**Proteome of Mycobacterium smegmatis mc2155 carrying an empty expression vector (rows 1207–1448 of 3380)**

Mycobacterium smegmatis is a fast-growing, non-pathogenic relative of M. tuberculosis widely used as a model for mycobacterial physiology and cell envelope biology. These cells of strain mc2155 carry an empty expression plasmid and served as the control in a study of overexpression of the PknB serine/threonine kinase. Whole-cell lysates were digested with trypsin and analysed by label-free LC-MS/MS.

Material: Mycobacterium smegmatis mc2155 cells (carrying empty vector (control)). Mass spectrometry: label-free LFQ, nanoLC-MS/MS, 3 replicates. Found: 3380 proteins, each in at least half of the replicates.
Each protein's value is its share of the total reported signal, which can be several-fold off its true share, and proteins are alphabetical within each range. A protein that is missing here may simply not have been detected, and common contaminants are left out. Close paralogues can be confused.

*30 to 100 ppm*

| gene name | protein id | protein name | organism |
| --- | --- | --- | --- |
| amiD | I7FF89 | Amidase | Mycolicibacterium smegmatis |
| ansA | I7FDG6 | L-asparaginase AnsA | Mycolicibacterium smegmatis |
| apt | A0QWJ5 | Adenine phosphoribosyltransferase | Mycolicibacterium smegmatis |
| aroK | I7FD55 | Shikimate kinase | Mycolicibacterium smegmatis |
| azoR | I7GB48 | FMN-dependent NADH-azoreductase | Mycolicibacterium smegmatis |
| birA | I7G4Z9 | Putative biotin--acetyl-CoA-carboxylase ligase (BirA bifunctional protein) | Mycolicibacterium smegmatis |
| bisC | I7G9A9 | Biotin sulfoxide reductase bisC (Molybdopterin oxidoreductase) | Mycolicibacterium smegmatis |
| bpoB | I7G720 | Putative peroxidase (Non-heme peroxidase), BpoB, alpha/beta hydrolase family | Mycolicibacterium smegmatis |
| coaX | A0R579 | Type III pantothenate kinase | Mycolicibacterium smegmatis |
| cobH | I7FFM6 | Precorrin-8X methylmutase | Mycolicibacterium smegmatis |
| cobM | I7FFN3 | Precorrin-4 C11-methyltransferase | Mycolicibacterium smegmatis |
| cobQ2 | I7GGA2 | Cobyric acid synthase CobQ2 | Mycolicibacterium smegmatis |
| cobT | I7GBR1 | Nicotinate-nucleotide--dimethylbenzimidazole phosphoribosyltransferase | Mycolicibacterium smegmatis |
| cpfC | A0QX29 | Coproporphyrin III ferrochelatase | Mycolicibacterium smegmatis |
| cyp140 | I7G3R5 | Cytochrome P450 140 cyp140 | Mycolicibacterium smegmatis |
| dapF | A0QVY0 | Diaminopimelate epimerase | Mycolicibacterium smegmatis |
| dat | I7GEU9 | Aminotransferase class IV | Mycolicibacterium smegmatis |
| disA | A0R564 | DNA integrity scanning protein DisA | Mycolicibacterium smegmatis |
| dnaG | O52200 | DNA primase | Mycolicibacterium smegmatis |
| echA8 | I7G779 | Enoyl-CoA hydratase/isomerase | Mycolicibacterium smegmatis |
| ephA | I7FM79 | Epoxide hydrolase EphA | Mycolicibacterium smegmatis |
| fadD19 | A0R4Q2 | Medium/long-chain-fatty-acid--CoA/3-oxocholest-4-en-26-oate--CoA ligase | Mycolicibacterium smegmatis |
| fba | I7G2B1 | Fructose-bisphosphate aldolase | Mycolicibacterium smegmatis |
| folK | I7FM76 | 2-amino-4-hydroxy-6-hydroxymethyldihydropteridine pyrophosphokinase | Mycolicibacterium smegmatis |
| glfT1 | A0R5Z2 | Galactofuranosyltransferase GlfT1 | Mycolicibacterium smegmatis |
| glgM | A0R2E2 | Alpha-maltose-1-phosphate synthase | Mycolicibacterium smegmatis |
| gmk | I7FD71 | Guanylate kinase | Mycolicibacterium smegmatis |
| hemA | A0QR17 | Glutamyl-tRNA reductase | Mycolicibacterium smegmatis |
| hemE | A0QW23 | Uroporphyrinogen decarboxylase | Mycolicibacterium smegmatis |
| hpt | I7GG42 | Hypoxanthine phosphoribosyltransferase | Mycolicibacterium smegmatis |
| impA | A0QX86 | Inositol-1-monophosphatase ImpA | Mycolicibacterium smegmatis |
| kdc | A0R480 | Alpha-keto-acid decarboxylase | Mycolicibacterium smegmatis |
| kstR | A0R528 | HTH-type transcriptional repressor KstR | Mycolicibacterium smegmatis |
| ku | A0R3S7 | Non-homologous end joining protein Ku | Mycolicibacterium smegmatis |
| lpqB | A0QTK4 | Lipoprotein LpqB | Mycolicibacterium smegmatis |
| menG | A0QRH1 | Demethylmenaquinone methyltransferase | Mycolicibacterium smegmatis |
| metN | I7GAD3 | Methionine import ATP-binding protein MetN | Mycolicibacterium smegmatis |
| mftC | A0QSB8 | Mycofactocin maturase MftC | Mycolicibacterium smegmatis |
| mltG | I7G887 | Endolytic murein transglycosylase | Mycolicibacterium smegmatis |
| mmpL4b | I7G1R8 | Transmembrane protein | Mycolicibacterium smegmatis |
| mmsB | I7FGG0 | 3-hydroxyisobutyrate dehydrogenase | Mycolicibacterium smegmatis |
| moaA | A0R443 | GTP 3',8-cyclase | Mycolicibacterium smegmatis |
| mshA | A0QQZ8 | D-inositol 3-phosphate glycosyltransferase | Mycolicibacterium smegmatis |
| MSMEG_0219 | A0QNZ6 | RNA polymerase sigma factor | Mycolicibacterium smegmatis |
| MSMEG_0334 | A0QPA9 | Acetyl-/propionyl-coenzyme A carboxylase alpha chain | Mycolicibacterium smegmatis |
| MSMEG_0763 | A0QQI1 | Antibiotic transporter | Mycolicibacterium smegmatis |
| MSMEG_0987 | A0QR51 | Transmembrane protein | Mycolicibacterium smegmatis |
| MSMEG_1077 | A0QRD5 | Cell entry (Mce) related family protein | Mycolicibacterium smegmatis |
| MSMEG_1078 | A0QRD6 | Hydrolase | Mycolicibacterium smegmatis |
| MSMEG_1131 | A0QRI7 | Tryptophan-rich sensory protein | Mycolicibacterium smegmatis |
| MSMEG_1479 | A0QSH3 | Putative S-adenosyl-L-methionine-dependent methyltransferase MSMEG_1479/MSMEI_1443 | Mycolicibacterium smegmatis |
| MSMEG_1482 | A0QSH6 | Putative S-adenosyl-L-methionine-dependent methyltransferase MSMEG_1482/MSMEI_1446 | Mycolicibacterium smegmatis |
| MSMEG_1621 | A0QSW1 | Pyrimidine-specific ribonucleoside hydrolase RihA | Mycolicibacterium smegmatis |
| MSMEG_1662 | A0QT01 | Taurine-pyruvate aminotransferase | Mycolicibacterium smegmatis |
| MSMEG_1823 | A0QTF6 | TIGR03089 family protein | Mycolicibacterium smegmatis |
| MSMEG_1854 | A0QTI2 | Valosin containing protein-1 | Mycolicibacterium smegmatis |
| MSMEG_1927 | A0QTQ5 | Cobyrinic Acid a,c-diamide synthase | Mycolicibacterium smegmatis |
| MSMEG_1930 | A0QTQ8 | DEAD/DEAH box helicase | Mycolicibacterium smegmatis |
| MSMEG_2350 | A0QUV5 | Probable S-adenosylmethionine-dependent methyltransferase MSMEG_2350/MSMEI_2290 | Mycolicibacterium smegmatis |
| MSMEG_2434 | A0QV36 | SnoaL-like domain-containing protein | Mycolicibacterium smegmatis |
| MSMEG_2820 | A0QW60 | Uncharacterized protein | Mycolicibacterium smegmatis |
| MSMEG_2850 | A0QW82 | Mycobacterial family protein 11 protein | Mycolicibacterium smegmatis |
| MSMEG_2999 | A0QWM9 | Conserved protein | Mycolicibacterium smegmatis |
| MSMEG_3139 | A0QX16 | Enoyl-CoA hydratase/isomerase | Mycolicibacterium smegmatis |
| MSMEG_3443 | A0QXV9 | Uncharacterized protein | Mycolicibacterium smegmatis |
| MSMEG_3580 | A0QY95 | Antigen 85-C | Mycolicibacterium smegmatis |
| MSMEG_3766 | A0QYS2 | Uncharacterized protein | Mycolicibacterium smegmatis |
| MSMEG_3822 | A0QYX6 | Regulatory protein GntR, HTH | Mycolicibacterium smegmatis |
| MSMEG_3885 | A0QZ38 | DEAD/DEAH box helicase | Mycolicibacterium smegmatis |
| MSMEG_4128 | A0QZS2 | Methyltransferase type 12 domain-containing protein | Mycolicibacterium smegmatis |
| MSMEG_4896 | A0R1W4 | Non-ribosomal peptide synthetase | Mycolicibacterium smegmatis |
| MSMEG_5073 | A0R2D5 | Putative O-methyltransferase MSMEG_5073/MSMEI_4947 | Mycolicibacterium smegmatis |
| MSMEG_5452 | A0R3F3 | DUF5642 domain-containing protein | Mycolicibacterium smegmatis |
| MSMEG_5536 | A0R3N5 | Intracellular chorismate mutase | Mycolicibacterium smegmatis |
| MSMEG_5659 | A0R404 | ABC transporter, ATP-binding protein | Mycolicibacterium smegmatis |
| MSMEG_5726 | A0R471 | Uncharacterized protein | Mycolicibacterium smegmatis |
| MSMEG_6031 | A0R518 | Putative short-chain type dehydrogenase/reductase MSMEG_6031/MSMEI_5872 | Mycolicibacterium smegmatis |
| MSMEG_6201 | A0R5I3 | Transglycosylase | Mycobacterium smegmatis |
| MSMEG_6219 | A0R5K0 | ATPase family protein associated with various cellular activities (AAA) | Mycolicibacterium smegmatis |
| MSMEG_6239 | A0R5M0 | 1,3-propanediol dehydrogenase | Mycolicibacterium smegmatis |
| MSMEG_6388 | A0R613 | Probable arabinosyltransferase B | Mycolicibacterium smegmatis |
| MSMEG_6482 | A0R6A6 | Secreted protein | Mycolicibacterium smegmatis |
| MSMEG_6730 | A0R6Z9 | Putative oxidoreductase YdbC | Mycolicibacterium smegmatis |
| MSMEG_6743 | A0R713 | Lactoylglutathione lyase | Mycolicibacterium smegmatis |
| MSMEI_0089 | I7G172 | Transcriptional regulator, TetR family | Mycolicibacterium smegmatis |
| MSMEI_0094 | I7G174 | Putative quinone oxidoreductase (NADPH:quinone oxidoreductase) (Zeta-crystallin) | Mycolicibacterium smegmatis |
| MSMEI_0110 | I7FVK4 | Substrate-binding region of ABC-type glycine betaine transport system | Mycolicibacterium smegmatis |
| MSMEI_0117 | I7G2I2 | Short-chain dehydrogenase/reductase SDR | Mycolicibacterium smegmatis |
| MSMEI_0223 | I7G2P7 | CopY family transcriptional regulator | Mycolicibacterium smegmatis |
| MSMEI_0254 | I7F536 | p40 protein | Mycolicibacterium smegmatis |
| MSMEI_0305 | I7G1K0 | 2-dehydro-3-deoxyphosphogluconate aldolase/4-hydroxy-2-oxoglutarate aldolase | Mycolicibacterium smegmatis |
| MSMEI_0359 | I7F5F2 | Uncharacterized protein | Mycolicibacterium smegmatis |
| MSMEI_0361 | I7FW71 | Conserved hypothetical alanine and proline rich protein | Mycolicibacterium smegmatis |
| MSMEI_0382 | I7FD96 | Uncharacterized protein | Mycolicibacterium smegmatis |
| MSMEI_0429 | I7F5N8 | Mycothiol-dependent maleylpyruvate isomerase metal-binding domain-containing protein | Mycolicibacterium smegmatis |
| MSMEI_0442 | I7FDE7 | Aldehyde Dehydrogenase | Mycolicibacterium smegmatis |
| MSMEI_0618 | I7G3N2 | Phosphoesterase PA-phosphatase related protein | Mycolicibacterium smegmatis |
| MSMEI_0625 | I7G245 | Binding-protein-dependent transport systems inner membrane component | Mycolicibacterium smegmatis |
| MSMEI_0666 | I7G265 | SnoaL-like domain-containing protein | Mycolicibacterium smegmatis |
| MSMEI_0686 | I7G275 | Mycothiol-dependent maleylpyruvate isomerase metal-binding domain-containing protein | Mycolicibacterium smegmatis |
| MSMEI_0721 | I7G2A0 | Short-chain dehydrogenase/reductase SDR | Mycolicibacterium smegmatis |
| MSMEI_0724 | I7G3W7 | Glycoside hydrolase, family 76 | Mycolicibacterium smegmatis |
| MSMEI_0735 | I7F6K3 | Conserved transmembrane protein | Mycolicibacterium smegmatis |
| MSMEI_0737 | I7FWX6 | DUF4878 domain-containing protein | Mycolicibacterium smegmatis |
| MSMEI_0744 | I7G3Y3 | Thioesterase superfamily | Mycolicibacterium smegmatis |
| MSMEI_0749 | I7G3Y6 | Zinc finger, UBP-type | Mycolicibacterium smegmatis |
| MSMEI_0787 | I7FX10 | Aminopeptidase Y Metallo peptidase MEROPS family M28A | Mycolicibacterium smegmatis |
| MSMEI_0809 | I7G442 | MPT63-like domain-containing protein | Mycolicibacterium smegmatis |
| MSMEI_0815 | I7F6S5 | Putative tuberculin related peptide | Mycolicibacterium smegmatis |
| MSMEI_0856 | I7G2L0 | Dihydrodipicolinate synthase | Mycolicibacterium smegmatis |
| MSMEI_0876 | I7G2P2 | Four-carbon acid sugar kinase family protein | Mycolicibacterium smegmatis |
| MSMEI_0879 | I7G4D2 | Aldehyde dehydrogenase | Mycolicibacterium smegmatis |
| MSMEI_0894 | I7G4E7 | TetR family transcriptional regulator | Mycolicibacterium smegmatis |
| MSMEI_0901 | I7G2Q9 | DUF2993 domain-containing protein | Mycolicibacterium smegmatis |
| MSMEI_0915 | I7F758 | DUF3109 family protein | Mycolicibacterium smegmatis |
| MSMEI_1065 | I7F7J6 | Putative glycosyltransferase | Mycolicibacterium smegmatis |
| MSMEI_1082 | I7FXL0 | Short-chain dehydrogenase/reductase SDR | Mycolicibacterium smegmatis |
| MSMEI_1204 | I7F7X4 | Type III restriction enzyme | Mycolicibacterium smegmatis |
| MSMEI_1208 | I7G537 | DUF4007 domain-containing protein | Mycolicibacterium smegmatis |
| MSMEI_1355 | I7FG29 | Conserved threonine rich protein | Mycolicibacterium smegmatis |
| MSMEI_1511 | I7G5W0 | Glycerol dehydratase | Mycolicibacterium smegmatis |
| MSMEI_1601 | I7G635 | ATP/GTP binding protein | Mycolicibacterium smegmatis |
| MSMEI_1667 | I7G680 | HAD-superfamily hydrolase, subfamily IA, variant 3 | Mycolicibacterium smegmatis |
| MSMEI_1739 | I7G4W0 | Short-chain dehydrogenase/reductase SDR | Mycolicibacterium smegmatis |
| MSMEI_1793 | I7F9L6 | TobH protein | Mycolicibacterium smegmatis |
| MSMEI_1844 | I7G570 | Uncharacterized protein | Mycolicibacterium smegmatis |
| MSMEI_1885 | I7FZ48 | Putative phosphoglycerate mutase gpm2 | Mycolicibacterium smegmatis |
| MSMEI_1964 | I7FA61 | Stress responsive A/B barrel domain protein | Mycolicibacterium smegmatis |
| MSMEI_1972 | I7FI35 | DNA binding domain, excisionase family | Mycolicibacterium smegmatis |
| MSMEI_2025 | I7G5M9 | Acyl-CoA dehydrogenase | Mycolicibacterium smegmatis |
| MSMEI_2029 | I7FAC0 | Alpha/beta hydrolase fold protein | Mycolicibacterium smegmatis |
| MSMEI_2065 | I7G5R4 | Secreted protein | Mycolicibacterium smegmatis |
| MSMEI_2120 | I7FAK8 | GntR-family transcriptional regulator | Mycolicibacterium smegmatis |
| MSMEI_2194 | I7G7M8 | Luciferase-like protein | Mycolicibacterium smegmatis |
| MSMEI_2214 | I7G7P8 | Hydrogenase accessory protein HypB | Mycolicibacterium smegmatis |
| MSMEI_2248 | I7FIV6 | Luciferase-like protein | Mycolicibacterium smegmatis |
| MSMEI_2286 | I7G6A2 | Phytoene synthase | Mycolicibacterium smegmatis |
| MSMEI_2289 | I7G7Z2 | Glycoside hydrolase, family 57 | Mycolicibacterium smegmatis |
| MSMEI_2315 | I7FB67 | Flavodoxin/nitric oxide synthase | Mycolicibacterium smegmatis |
| MSMEI_2356 | I7G864 | Metal-binding protein, possibly nucleic-acid binding protein | Mycolicibacterium smegmatis |
| MSMEI_2415 | I7FJH6 | Aldo/keto reductase | Mycolicibacterium smegmatis |
| MSMEI_2427 | I7FBL3 | Aminotransferase | Mycolicibacterium smegmatis |
| MSMEI_2535 | I7FJS9 | Aldehyde dehydrogenase AldC | Mycolicibacterium smegmatis |
| MSMEI_2553 | I7G6Z5 | Protoporphyrin IX magnesium-chelatase | Mycolicibacterium smegmatis |
| MSMEI_2585 | I7FJX6 | 4-phosphopantetheinyl transferase | Mycolicibacterium smegmatis |
| MSMEI_2588 | I7G721 | Alkanesulfonate monooxygenase | Mycolicibacterium smegmatis |
| MSMEI_2710 | I7FK94 | DUF3000 domain-containing protein | Mycolicibacterium smegmatis |
| MSMEI_2754 | I7G0Q8 | PIN like domain-containing protein | Mycolicibacterium smegmatis |
| MSMEI_2841 | I7FCR0 | Alpha/beta hydrolase fold protein | Mycolicibacterium smegmatis |
| MSMEI_2889 | I7FKV9 | Extracellular solute-binding protein | Mycolicibacterium smegmatis |
| MSMEI_2944 | I7FL11 | Zinc-ribbon domain-containing protein | Mycolicibacterium smegmatis |
| MSMEI_3017 | I7G8F1 | Galactitol-1-phosphate 5-dehydrogenase | Mycolicibacterium smegmatis |
| MSMEI_3040 | I7GAI5 | ABC transporter ATP-binding protein | Mycolicibacterium smegmatis |
| MSMEI_3079 | I7FLE2 | LAO/AO transport system ATPase | Mycolicibacterium smegmatis |
| MSMEI_3158 | I7G1H8 | Two-component system response regulator | Mycolicibacterium smegmatis |
| MSMEI_3168 | I7G8W3 | Branched-chain amino acid ABC transporter | Mycolicibacterium smegmatis |
| MSMEI_3252 | I7FDX6 | Transcriptional regulator, IclR family | Mycolicibacterium smegmatis |
| MSMEI_3300 | I7FM16 | Pyridoxamine 5-phosphate oxidase-related FMN-binding protein | Mycolicibacterium smegmatis |
| MSMEI_3347 | I7FE91 | Short-chain dehydrogenase/reductase SDR | Mycolicibacterium smegmatis |
| MSMEI_3355 | I7FM75 | Peptidyl-prolyl cis-trans isomerase | Mycolicibacterium smegmatis |
| MSMEI_3419 | I7G302 | UPF0246 protein | Mycolicibacterium smegmatis |
| MSMEI_3434 | I7G314 | Uncharacterized protein | Mycolicibacterium smegmatis |
| MSMEI_3512 | I7FET0 | Ferredoxin reductase | Mycolicibacterium smegmatis |
| MSMEI_3570 | I7FMU0 | Putative fumarate reductase/succinate dehydrogenase | Mycolicibacterium smegmatis |
| MSMEI_3817 | I7FFR9 | tRNA (adenine(58)-N(1))-methyltransferase TrmI | Mycolicibacterium smegmatis |
| MSMEI_4016 | I7GCW2 | 3-hydroxybutyryl-CoA dehydrogenase, 3-hydroxyacyl-CoA dehydrogenase | Mycolicibacterium smegmatis |
| MSMEI_4017 | I7FGD8 | 3-hydroxyacyl-CoA dehydrogenase | Mycolicibacterium smegmatis |
| MSMEI_4022 | I7FGE2 | GntR family transcriptional regulator | Mycolicibacterium smegmatis |
| MSMEI_4152 | I7GD54 | Polyketide cyclase / dehydrase and lipid transport | Mycolicibacterium smegmatis |
| MSMEI_4201 | I7FPL2 | CHAD domain containing protein | Mycolicibacterium smegmatis |
| MSMEI_4248 | I7GDB0 | Conserved hypothetical proline rich protein | Mycolicibacterium smegmatis |
| MSMEI_4278 | I7GDD1 | Acetamidase/Formamidase | Mycolicibacterium smegmatis |
| MSMEI_4340 | I7GC73 | Alpha/beta hydrolase | Mycolicibacterium smegmatis |
| MSMEI_4353 | I7FQ28 | CalR5 | Mycolicibacterium smegmatis |
| MSMEI_4447 | I7GCH8 | ABC Fe3+-siderophores transporter, periplasmic binding protein | Mycolicibacterium smegmatis |
| MSMEI_4467 | I7GCI6 | Phosphoglycerate mutase | Mycolicibacterium smegmatis |
| MSMEI_4586 | I7FQL6 | Putative acyltransferase plsB1 | Mycolicibacterium smegmatis |
| MSMEI_4590 | I7GCR4 | Alpha/beta hydrolase fold protein | Mycolicibacterium smegmatis |
| MSMEI_4820 | I7FIS1 | L-threonylcarbamoyladenylate synthase | Mycolicibacterium smegmatis |
| MSMEI_4850 | I7GEG7 | Monophosphatase CysQ | Mycolicibacterium smegmatis |
| MSMEI_4870 | I7GEI2 | Oligopeptide/dipeptide ABC transporter | Mycolicibacterium smegmatis |
| MSMEI_4876 | I7FIY5 | Conserved hydrolase | Mycolicibacterium smegmatis |
| MSMEI_4888 | I7G6K6 | Heavy metal transport/detoxification protein | Mycolicibacterium smegmatis |
| MSMEI_4926 | I7FJ79 | Short-chain dehydrogenase/reductase SDR | Mycolicibacterium smegmatis |
| MSMEI_4935 | I7GEP4 | Putative transmembrane protein | Mycolicibacterium smegmatis |
| MSMEI_4938 | I7G6S6 | Mg/Co/Ni transporter MgtE (Contains CBS domain) (Mg/Co/Ni transporter MgtE (Contains CBS domain) intracellular) | Mycolicibacterium smegmatis |
| MSMEI_5036 | I7FJH7 | Pyridoxamine 5-phosphate oxidase-related FMN-binding protein | Mycolicibacterium smegmatis |
| MSMEI_5144 | I7FRY2 | Xaa-Pro dipeptidyl-peptidase C-terminal domain-containing protein | Mycolicibacterium smegmatis |
| MSMEI_5147 | I7GDV0 | Alcohol dehydrogenase | Mycolicibacterium smegmatis |
| MSMEI_5271 | I7GFA7 | Iron-dependent peroxidase | Mycolicibacterium smegmatis |
| MSMEI_5279 | I7GE44 | Arsenate reductase | Mycolicibacterium smegmatis |
| MSMEI_5359 | I7FKG6 | von Willebrand factor type A | Mycolicibacterium smegmatis |
| MSMEI_5391 | I7G801 | Short-chain dehydrogenase/reductase SDR | Mycolicibacterium smegmatis |
| MSMEI_5417 | I7FSQ8 | Short-chain dehydrogenase/reductase SDR | Mycolicibacterium smegmatis |
| MSMEI_5441 | I7G8A0 | Luciferase family protein | Mycolicibacterium smegmatis |
| MSMEI_5488 | I7FSV3 | Zn-dependent hydrolase of the beta-lactamase fold-like protein | Mycolicibacterium smegmatis |
| MSMEI_5576 | I7GEQ4 | Urate catabolism protein (Polysaccharide deacetylase family protein) | Mycolicibacterium smegmatis |
| MSMEI_5669 | I7GFS2 | Glyoxalase/bleomycin resistance protein/dioxygenase | Mycolicibacterium smegmatis |
| MSMEI_5726 | I7FLH0 | Short-chain dehydrogenase/reductase SDR | Mycolicibacterium smegmatis |
| MSMEI_5828 | I7GF89 | PPE family protein | Mycolicibacterium smegmatis |
| MSMEI_5842 | I7FLU0 | Putative CoA-transferase subunit beta Mb3582 | Mycolicibacterium smegmatis |
| MSMEI_5901 | I7GG08 | TIGR03943 family protein | Mycolicibacterium smegmatis |
| MSMEI_5918 | I7GFE1 | LpqE protein | Mycolicibacterium smegmatis |
| MSMEI_5969 | I7GA44 | Histidine kinase/HSP90-like ATPase domain-containing protein | Mycolicibacterium smegmatis |
| MSMEI_6052 | I7FUD1 | Catalase | Mycolicibacterium smegmatis |
| MSMEI_6103 | I7GG98 | Transcriptional regulator, XRE family | Mycolicibacterium smegmatis |
| MSMEI_6128 | I7FUI9 | Transcriptional regulator, TetR family | Mycolicibacterium smegmatis |
| MSMEI_6240 | I7GFR2 | Phospholipid/glycerol acyltransferase | Mycolicibacterium smegmatis |
| MSMEI_6249 | I7FMX3 | Phosphoglycerate mutase | Mycolicibacterium smegmatis |
| MSMEI_6312 | I7FUZ1 | Glycosyl transferase | Mycolicibacterium smegmatis |
| MSMEI_6726 | I7GBY6 | Transcriptional regulator, MarR family | Mycolicibacterium smegmatis |
| MSMEI_6728 | I7GGS2 | Short-chain dehydrogenase/reductase SDR | Mycolicibacterium smegmatis |
| mspA/mspC/mspB/… | A0QR29 | Porin MspA | Mycolicibacterium smegmatis |
| murD | A0R018 | UDP-N-acetylmuramoylalanine--D-glutamate ligase | Mycolicibacterium smegmatis |
| mutT1 | A0QUZ2 | 8-oxo-(d)GTP phosphatase | Mycolicibacterium smegmatis |
| nagA | I7FZE8 | N-acetylglucosamine-6-phosphate deacetylase | Mycolicibacterium smegmatis |
| nagB | A0QU88 | Glucosamine-6-phosphate deaminase | Mycolicibacterium smegmatis |
| nrdI | I7G4L1 | Protein nrdI | Mycolicibacterium smegmatis |
| orn | I7FQN2 | Oligoribonuclease | Mycolicibacterium smegmatis |
| oxaA | I7GGB4 | Putative inner membrane protein translocase component YidC | Mycolicibacterium smegmatis |
| pafB | I7G3U5 | Transcriptional regulator-like protein | Mycolicibacterium smegmatis |
| panE | A0QNT1 | 2-dehydropantoate 2-reductase | Mycolicibacterium smegmatis |
| patA | A0QWG5 | Phosphatidylinositol mannoside acyltransferase | Mycolicibacterium smegmatis |
| pmmB | I7FYM1 | Phosphoglucomutase/phosphomannomutase alpha/beta/alpha domain I | Mycolicibacterium smegmatis |
| potA | A0QXF4 | Spermidine/putrescine import ATP-binding protein PotA | Mycolicibacterium smegmatis |
| ppnK | I7FN33 | NAD kinase | Mycolicibacterium smegmatis |
| pta | I7FWZ7 | Phosphate acetyltransferase | Mycolicibacterium smegmatis |
| ptpA | I7FGY5 | Phosphotyrosine protein phosphatase PtpA | Mycolicibacterium smegmatis |
| punA | I7FH15 | Purine nucleoside phosphorylase | Mycolicibacterium smegmatis |
| pyrD | A0QZY9 | Dihydroorotate dehydrogenase (quinone) | Mycolicibacterium smegmatis |
| recG | I7FB92 | ATP-dependent DNA helicase RecG | Mycolicibacterium smegmatis |
| recR | A0R5R0 | Recombination protein RecR | Mycolicibacterium smegmatis |
| ribF | I7FJY0 | Riboflavin biosynthesis protein | Mycolicibacterium smegmatis |
| rsmH | A0R024 | Ribosomal RNA small subunit methyltransferase H | Mycolicibacterium smegmatis |
| secY | I7F8N2 | Protein translocase subunit SecY | Mycolicibacterium smegmatis |
| speB | A0QRD0 | Agmatinase | Mycolicibacterium smegmatis |
| thiS | I7G2E2 | Thiamine biosynthesis protein ThiS | Mycolicibacterium smegmatis |
| thyA | A0QVR9 | Thymidylate synthase | Mycolicibacterium smegmatis |
| ureA | A0QYE2 | Urease subunit gamma | Mycolicibacterium smegmatis |
| ureG | I7GA30 | Urease accessory protein UreG | Mycolicibacterium smegmatis |
| uvrD | I7G5D8 | DNA helicase | Mycolicibacterium smegmatis |
| xypA | A0QYB3 | Xylitol-binding protein | Mycolicibacterium smegmatis |